== Rattus norvegicus Mdfic MyoD family inhibitor domain containing (Predicted), isoform CRA_a [D3ZVM7] ==

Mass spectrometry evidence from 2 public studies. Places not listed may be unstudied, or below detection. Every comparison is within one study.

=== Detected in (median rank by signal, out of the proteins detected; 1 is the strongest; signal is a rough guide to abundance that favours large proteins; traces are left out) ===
- glomerulus: rank 4100 of 6200 (1 study)

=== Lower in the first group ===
- 3 days of differentiation vs undifferentiated myoblasts — membrane-enriched fraction of rat L6 myoblast cell line differentiated into myotubes — 1.5× (n=3)
- 7-day myotubes vs undifferentiated myoblasts — membrane-enriched fraction of rat L6 myoblast cell line differentiated into myotubes — 2.9× (n=3)